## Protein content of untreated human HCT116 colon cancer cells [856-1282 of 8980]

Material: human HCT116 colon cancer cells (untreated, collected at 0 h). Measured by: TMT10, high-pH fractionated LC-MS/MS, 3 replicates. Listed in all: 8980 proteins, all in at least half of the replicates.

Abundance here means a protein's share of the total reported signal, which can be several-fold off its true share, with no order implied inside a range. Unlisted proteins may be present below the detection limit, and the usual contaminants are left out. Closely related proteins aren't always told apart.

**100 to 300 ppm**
ABCD3 [P28288]; ABHD10 [Q9NUJ1]; ACADM [P11310]; ACADVL [P49748]; ACAT1 [P24752]; ACO2 [Q99798]; ACSL3 [O95573]; ACSL5 [Q9ULC5]; ACTR1A [P61163]; ACTR3 [P61158]; ADSL [P30566]; AFG2A [Q8NB90]; AGL [P35573]; AHCYL1 [O43865]; AIFM1 [O95831]; AKAP9 [Q99996]; AKR1A1 [P14550]; AKR1B1 [P15121]; AKR7A2 [O43488]; ALDH1B1 [P30837]; ALDH9A1 [P49189]; ANKFY1 [Q9P2R3]; AP1M1 [Q9BXS5]; AP2B1 [P63010].
APRT [P07741]; AQR [O60306]; ARF1 [P84077]; ARHGAP18 [Q8N392]; ARHGAP29 [Q52LW3]; ARHGEF1 [Q92888]; ARHGEF2 [Q92974]; ARID1A [O14497]; ATAD2 [Q6PL18]; ATL3 [Q6DD88]; ATP1B3 [P54709]; ATP2B4 [P23634]; ATP5F1E/ATP5F1EP2 [P56381]; ATP5PD [O75947]; ATP5PO [P48047]; ATP6V1A [P38606]; ATP6V1B2 [P21281]; BAIAP2L1 [Q9UHR4]; BANF1 [O75531]; BCL2L2 [Q92843]; BIRC6 [Q9NR09]; BLMH [Q13867]; BPTF [Q12830]; C19orf53 [Q9UNZ5].
CALD1 [Q05682]; CALU [O43852]; CAMK2D [Q13557]; CBX3 [Q13185]; CCDC47 [Q96A33]; CCDC86 [Q9H6F5]; CD109 [Q6YHK3]; CD2AP [Q9Y5K6]; CDC40 [O60508]; CDC5L [Q99459]; CDC73 [Q6P1J9]; CDCP1 [Q9H5V8]; CDK12 [Q9NYV4]; CDV3 [Q9UKY7]; CEBPZ [Q03701]; CELF1 [Q92879]; CHD1 [O14646]; CIAPIN1 [Q6FI81]; CIP2A [Q8TCG1]; CKB [P12277]; CLINT1 [Q14677]; CLPX [O76031]; CMBL [Q96DG6]; CNBP [P62633].
CNDP2 [Q96KP4]; CNN2 [Q99439]; CNN3 [Q15417]; COG3 [Q96JB2]; COPS3 [Q9UNS2]; COPS4 [Q9BT78]; CORO1B [Q9BR76]; CORO7 [P57737]; CPD [O75976]; CPSF1 [Q10570]; CPSF3 [Q9UKF6]; CSPG4 [Q6UVK1]; CSTF2 [P33240]; CSTF3 [Q12996]; CTBP2 [P56545]; CTR9 [Q6PD62]; CUL2 [Q13617]; CUL4A [Q13619]; CYB5R3 [P00387]; CYFIP1 [Q7L576]; CYRIB [Q9NUQ9]; DDOST [P39656]; DDX20 [Q9UHI6]; DDX56 [Q9NY93].
DEK [P35659]; DHX29 [Q7Z478]; DIDO1 [Q9BTC0]; DIMT1 [Q9UNQ2]; DIS3L2 [Q8IYB7]; DKC1 [O60832]; DLAT [P10515]; DLST [P36957]; DNAAF5 [Q86Y56]; DNAJA2 [O60884]; DNAJC2 [Q99543]; DNAJC9 [Q8WXX5]; DNTTIP2 [Q5QJE6]; DOCK7 [Q96N67]; DPP3 [Q9NY33]; DPP9 [Q86TI2]; DUT [P33316]; DYNC1LI1 [Q9Y6G9]; ECHS1 [P30084]; EGFR [P00533]; EHD1 [Q9H4M9]; EIF1AX [P47813]; EIF3G [O75821]; EIF3J [O75822].
EIF3K [Q9UBQ5]; ELOB [Q15370]; EMG1 [Q92979]; EPHX1 [P07099]; EPS8L2 [Q9H6S3]; ERO1A [Q96HE7]; ERP29 [P30040]; ESD [P10768]; ESF1 [Q9H501]; ESYT1 [Q9BSJ8]; ETFA [P13804]; EXOSC7 [Q15024]; FAM120A [Q9NZB2]; FAM3C [Q92520]; FANCI [Q9NVI1]; FARSA [Q9Y285]; FRMD8 [Q9BZ67]; FUBP3 [Q96I24]; GAPVD1 [Q14C86]; GBF1 [Q92538]; GDA [Q9Y2T3]; GEMIN4 [P57678]; GFM1 [Q96RP9]; GIGYF2 [Q6Y7W6].
GLOD4 [Q9HC38]; GNL2 [Q13823]; GNL3L [Q9NVN8]; GOLGA3 [Q08378]; GPHN [Q9NQX3]; GPS1 [Q13098]; GRB2 [P62993]; GTF2F1 [P35269]; GTF3C4 [Q9UKN8]; H0YHG0 (DnaJ homolog subfamily C member 14); H3-3A/H3-5 [P84243]; HARS1 [P12081]; HELLS [Q9NRZ9]; HERC2 [O95714]; HK2 [P52789]; HMMR [O75330]; HNRNPF [P52597]; HNRNPUL2 [Q1KMD3]; HSPA4L [O95757]; IDH3A [P50213]; IDH3B [O43837]; IK [Q13123]; ILF2 [Q12905]; IMPA1 [P29218].
IPO9 [Q96P70]; IQSEC2 [Q5JU85]; IREB2 [P48200]; ITGA3 [P26006]; ITGAV [P06756]; JUP [P14923]; KDM3B [Q7LBC6]; KIF11 [P52732]; KIF2C [Q99661]; KIFC1 [Q9BW19]; KLC2 [Q9H0B6]; KPNA6 [O60684]; LAD1 [O00515]; LARP1 [Q6PKG0]; LARP7 [Q4G0J3]; LBR [Q14739]; LGALS3 [P17931]; LIG1 [P18858]; LIG3 [P49916]; LMAN2 [Q12907]; LRRC47 [Q8N1G4]; LSG1 [Q9H089]; MACROH2A1 [O75367]; MAD2L1 [Q13257].
MAP2K1 [Q02750]; MAPK1 [P28482]; MARCKS [P29966]; MBNL1 [Q9NR56]; MCMBP [Q9BTE3]; MDC1 [Q14676]; ME1 [P48163]; MED15 [Q96RN5]; MESD [Q14696]; METAP1 [P53582]; MOV10 [Q9HCE1]; MPHOSPH10 [O00566]; MPRIP [Q6WCQ1]; MRPL3 [P09001]; MSH6 [P52701]; MTDH [Q86UE4]; MTHFD2 [P13995]; MVP [Q14764]; MYL12B/MYL12A [O14950]; MYO18A [Q92614]; MYO9B [Q13459]; NAA10 [P41227]; NAA25 [Q14CX7]; NAA50 [Q9GZZ1].
NARS1 [O43776]; NCAPG [Q9BPX3]; NCAPH [Q15003]; NCBP1 [Q09161]; NEMF [O60524]; NHERF1 [O14745]; NKRF [O15226]; NMD3 [Q96D46]; NOB1 [Q9ULX3]; NOC2L [Q9Y3T9]; NOL10 [Q9BSC4]; NOL6 [Q9H6R4]; NPLOC4 [Q8TAT6]; NRDC [O43847]; NT5DC1 [Q5TFE4]; NUDCD1 [Q96RS6]; NUDT21 [O43809]; NUFIP2 [Q7Z417]; NUP107 [P57740]; NUP133 [Q8WUM0]; NUP160 [Q12769]; NUP188 [Q5SRE5]; NUP210 [Q8TEM1]; OGT [O15294].
OPA1 [O60313]; OSBPL8 [Q9BZF1]; PACSIN2 [Q9UNF0]; PAFAH1B1 [P43034]; PAK2 [Q13177]; PALLD [Q8WX93]; PAPSS1 [O43252]; PARP4 [Q9UKK3]; PCM1 [Q15154]; PCMT1 [P22061]; PCNP [Q8WW12]; PDCD5 [O14737]; PDHA1 [P08559]; PDLIM5 [Q96HC4]; PDLIM7 [Q9NR12]; PDP1 [Q9P0J1]; PDS5B [Q9NTI5]; PFKL [P17858]; PFN2 [P35080]; PGM1 [P36871]; PGM2 [Q96G03]; PGM3 [O95394]; PIP4K2C [Q8TBX8]; PITPNB [P48739].
PITRM1 [Q5JRX3]; PLAA [Q9Y263]; PLCB3 [Q01970]; PLRG1 [O43660]; PLS1 [Q14651]; PNP [P00491]; POLD1 [P28340]; POLE [Q07864]; POLR1B [Q9H9Y6]; POLR1E [Q9GZS1]; POLRMT [O00411]; POP1 [Q99575]; POR [P16435]; PPFIBP1 [Q86W92]; PPIH [O43447]; PPP2CA [P67775]; PPP5C [P53041]; PRDX5 [P30044]; PRP4K [Q13523]; PRPF3 [O43395]; PRPF31 [Q8WWY3]; PRPF4 [O43172]; PRPS2 [P11908]; PSMA2 [P25787].
PSMA7 [O14818]; PSMB1 [P20618]; PSMB6 [P28072]; PSMB7 [Q99436]; PSMD7 [P51665]; PSMD8 [P48556]; PSPC1 [Q8WXF1]; PTCD3 [Q96EY7]; PTGES2 [Q9H7Z7]; PTPN23 [Q9H3S7]; PUM3 [Q15397]; PUS7 [Q96PZ0]; PXN [P49023]; RAB14 [P61106]; RAB3GAP2 [Q9H2M9]; RAD23B [P54727]; RAD50 [Q92878]; RB1 [P06400]; RBM26 [Q5T8P6]; RBM39 [Q14498]; RBM4 [Q9BWF3]; RBM8A [Q9Y5S9]; RBP1 [P09455]; RCN1 [Q15293].
RECQL [P46063]; RFC1 [P35251]; RFC4 [P35249]; RFC5 [P40937]; RNF40 [O75150]; RO60 [P10155]; RPL22L1 [Q6P5R6]; RPL30 [P62888]; RPL36 [Q9Y3U8]; RPS14 [P62263]; RPS6KA3 [P51812]; RRP1 [P56182]; RRP1B [Q14684]; RTCB [Q9Y3I0]; RTRAF [Q9Y224]; RUFY1 [Q96T51]; SACS [Q9NZJ4]; SART1 [O43290]; SCP2 [P22307]; SCRN1 [Q12765]; SDAD1 [Q9NVU7]; SDHA [P31040]; SEC23B [Q15437]; SEC31A [O94979].
SEC63 [Q9UGP8]; SEPTIN11 [Q9NVA2]; SERPINB1 [P30740]; SERPINB5 [P36952]; SERPINB6 [P35237]; SF3A3 [Q12874]; SGTA [O43765]; SH3KBP1 [Q96B97]; SLC16A1 [P53985]; SLC16A3 [O15427]; SLC1A5 [Q15758]; SLC25A5 [P05141]; SLC2A1 [P11166]; SLK [Q9H2G2]; SMARCC2 [Q8TAQ2]; SMNDC1 [O75940]; SMU1 [Q2TAY7]; SNRNP40 [Q96DI7]; SNRPB/SNRPN [P14678]; SNRPB2 [P08579]; SNW1 [Q13573]; SNX1 [Q13596]; SPATS2L [Q9NUQ6]; SPTBN2 [O15020].
STAT1 [P42224]; STK24 [Q9Y6E0]; STK39 [Q9UEW8]; STRAP [Q9Y3F4]; STT3A [P46977]; SUGP2 [Q8IX01]; SUMO1 [P63165]; SUPT5H [O00267]; SUPT6H [Q7KZ85]; TBCB [Q99426]; TBCD [Q9BTW9]; TBL1XR1 [Q9BZK7]; TBL3 [Q12788]; TCEA1 [P23193]; TCF25 [Q9BQ70]; TECR [Q9NZ01]; TFAM [Q00059]; THOC2 [Q8NI27]; THUMPD1 [Q9NXG2]; TKFC [Q3LXA3]; TMA7/TMA7B [Q9Y2S6]; TMED10 [P49755]; TMEM67 [Q5HYA8]; TMOD3 [Q9NYL9].
TNKS1BP1 [Q9C0C2]; TNPO3 [Q9Y5L0]; TOMM20 [Q15388]; TPD52L2 [O43399]; TPX2 [Q9ULW0]; TRIP12 [Q14669]; TTLL12 [Q14166]; TWF1 [Q12792]; TXLNA [P40222]; TXNDC12 [O95881]; TXNL1 [O43396]; UACA [Q9BZF9]; UBA2 [Q9UBT2]; UBE2N/UBE2NL [P61088]; UBR5 [O95071]; UFD1 [Q92890]; UGDH [O60701]; UQCRC1 [P31930]; UQCRFS1 [P47985]; USP10 [Q14694]; USP34 [Q70CQ2]; UTP14A [Q9BVJ6]; UTP18 [Q9Y5J1]; UTP25 [Q68CQ4].
UTP4 [Q969X6]; UTP6 [Q9NYH9]; VASP [P50552]; VBP1 [P61758]; VPS4B [O75351]; VRK1 [Q99986]; WARS1 [P23381]; WDHD1 [O75717]; WDR11 [Q9BZH6]; WDR12 [Q9GZL7]; WDR43 [Q15061]; WDR82 [Q6UXN9]; XPO7 [Q9UIA9]; YLPM1 [P49750]; YWHAQ [P27348]; ZMPSTE24 [O75844]; ZNF622 [Q969S3]; ZRANB2 [O95218]; ZYX [Q15942].